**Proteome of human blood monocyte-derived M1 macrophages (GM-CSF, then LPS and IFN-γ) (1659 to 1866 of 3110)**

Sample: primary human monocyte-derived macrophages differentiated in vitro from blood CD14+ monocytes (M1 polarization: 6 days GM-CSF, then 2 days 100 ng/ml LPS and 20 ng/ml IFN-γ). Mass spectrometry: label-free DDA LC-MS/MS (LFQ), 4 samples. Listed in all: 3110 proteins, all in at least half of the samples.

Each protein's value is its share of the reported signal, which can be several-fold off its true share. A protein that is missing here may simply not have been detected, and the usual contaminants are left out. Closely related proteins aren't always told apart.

gene	protein id	share (ppm)
XIRP1	Q702N8	72
PEX14	O75381	72
MTX1	Q13505	72
RAB2B	Q8WUD1	72
CNBP	P62633	72
FHOD1	Q9Y613	72
TAOK3	Q9H2K8	72
NDUFB5	O43674	72
DUSP3	P51452	72
ALDH4A1	P30038	72
HMGCS1	Q01581	72
SEL1L	Q9UBV2	72
LRRC47	Q8N1G4	72
TMX4	Q9H1E5	72
FLOT1	O75955	71
SUMO1/SUMO1P1	P63165	71
SRSF6	Q13247	71
RBM39	Q14498	71
RPS6KA1	Q15418	71
EIF1AY	O14602	71
SLC25A12	O75746	71
SIPA1	Q96FS4	71
RELA	Q04206	71
DNM1L	O00429	70
API5	Q9BZZ5	70
PTPA	Q15257	70
NDUFB8	O95169	70
SRSF5	Q13243	70
DNASE2	O00115	70
AGFG1	P52594	70
MFSD10	Q14728	70
GOLGA2	Q08379	70
MTAP	Q13126	70
FABP3	P05413	70
PSMD10	O75832	70
HDAC1	Q13547	70
CLEC5A	Q9NY25	70
AARS1	P49588	69
SMARCA5	O60264	69
ABCD3	P28288	69
ALOX5	P09917	69
ACBD5	Q5T8D3	69
ARAP1	Q96P48	69
SRSF9	Q13242	69
ADRM1	Q16186	69
EPB41L2	O43491	69
NADK	O95544	69
CSNK2A1/CSNK2A3	P68400	69
SGTA	O43765	69
TXNRD2	Q9NNW7	69
SRP68	Q9UHB9	68
NOP58	Q9Y2X3	68
SMC1A	Q14683	68
TRAPPC3	O43617	68
CISD1	Q9NZ45	68
CSNK2B	P67870	68
FCGR1A/FCGR1BP	P12314	68
PRPS2	P11908	68
UCHL3	P15374	68
MAVS	Q7Z434	68
MMUT	P22033	68
ITPA	Q9BY32	68
PSMD8	P48556	67
TWF1	Q12792	67
SIGLEC7	Q9Y286	67
FNBP1	Q96RU3	67
IVD	P26440	67
SNRPC	P09234	67
PTMS	P20962	67
NDUFA7	O95182	66
AP1S2	P56377	66
GLTP	Q9NZD2	66
UFSP2	Q9NUQ7	66
PREB	Q9HCU5	66
BST1	Q10588	66
GCH1	P30793	66
SLC9A6	Q92581	66
SRP54	P61011	66
PARVG	Q9HBI0	66
RRAS	P10301	66
PCBD1	P61457	66
OAT	P04181	66
EOGT	Q5NDL2	66
TMEM11	P17152	66
MTA2	O94776	65
UCHL1	P09936	65
ATXN2L	Q8WWM7	65
CYP27B1	O15528	65
VWA5A	O00534	65
CD33	P20138	65
SASH3	O75995	65
PPP1CC	P36873	65
NMI	Q13287	65
IMPDH2	P12268	65
GPSM3	Q9Y4H4	65
DPP7	Q9UHL4	65
ACBD3	Q9H3P7	65
PCYOX1	Q9UHG3	65
PIP4K2A	P48426	64
BRI3BP	Q8WY22	64
TEX264	Q9Y6I9	64
HCCS	P53701	64
SPTLC1	O15269	64
CSE1L	P55060	64
PSTPIP2	Q9H939	64
PEX11B	O96011	64
IRF5	Q13568	64
ARHGAP25	P42331	64
NPLOC4	Q8TAT6	64
MTREX	P42285	64
NUDT5	Q9UKK9	63
PUF60	Q9UHX1	63
SRSF11	Q05519	63
RCSD1	Q6JBY9	63
SARNP	P82979	63
PRPSAP1	Q14558	63
ARHGAP45	Q92619	63
RNPS1	Q15287	63
EMC2	Q15006	63
HLA-F	P30511	63
ODR4	Q5SWX8	63
IMPA1	P29218	63
EIF2B5	Q13144	63
MPP1	Q00013	63
LAMTOR2	Q9Y2Q5	63
BCKDK	O14874	63
TXN2	Q99757	63
GYS1	P13807	62
FAH	P16930	62
FLNB	O75369	62
TBCB	Q99426	62
DGAT1	O75907	62
EIF4E	P06730	62
BDH1	Q02338	62
MMAB	Q96EY8	62
LACTB2	Q53H82	62
AGPAT3	Q9NRZ7	62
SLIRP	Q9GZT3	62
RAB3GAP1	Q15042	62
RAB27A	P51159	62
SP110	Q9HB58	62
PRRC2C	Q9Y520	61
CLU	P10909	61
NDUFS7	O75251	61
TTLL12	Q14166	61
SUPT16H	Q9Y5B9	61
RCC2	Q9P258	61
MYO9B	Q13459	61
PARP4	Q9UKK3	61
USP7	Q93009	61
TIAL1	Q01085	61
CLN5	O75503	60
EMC3	Q9P0I2	60
TRIP10	Q15642	60
TMPPE	Q6ZT21	60
MRPL37	Q9BZE1	60
ZNF207	O43670	60
DBT	P11182	60
INF2	Q27J81	60
ARL1	P40616	60
NUDC	Q9Y266	60
ADSL	P30566	60
VTI1B	Q9UEU0	60
PSME3	P61289	60
LRRC25	Q8N386	60
SERPINB8	P50452	60
SAP18	O00422	60
NDUFB10	O96000	60
SSRP1	Q08945	59
YIF1B	Q5BJH7	59
SNAPIN	O95295	59
STRN	O43815	59
RHOT2	Q8IXI1	59
WDR82	Q6UXN9	59
TOR1A	O14656	59
NUCKS1	Q9H1E3	59
PRAM1	Q96QH2	59
GCN1	Q92616	59
SEC24C	P53992	59
SUGT1	Q9Y2Z0	59
PTPN12	Q05209	59
RAB34	Q9BZG1	59
INPP5D	Q92835	59
NSFL1C	Q9UNZ2	59
RHEB	Q15382	59
AK4	P27144	58
FARSB	Q9NSD9	58
STX5	Q13190	58
DHX58	Q96C10	58
LILRB1	Q8NHL6	58
OGFR	Q9NZT2	58
NOP56	O00567	58
ACSL5	Q9ULC5	58
PNN	Q9H307	58
GLRX3	O76003	58
DNAJB6	O75190	58
ANKFY1	Q9P2R3	58
ACOT7	O00154	58
PGAM5	Q96HS1	58
USP15	Q9Y4E8	58
MYO5A	Q9Y4I1	58
PARP14	Q460N5	58
PDHX	O00330	58
ENTPD1	P49961	58
BCAS2	O75934	58
DDX21	Q9NR30	58
UBQLN1	Q9UMX0	57
FBXO6	Q9NRD1	57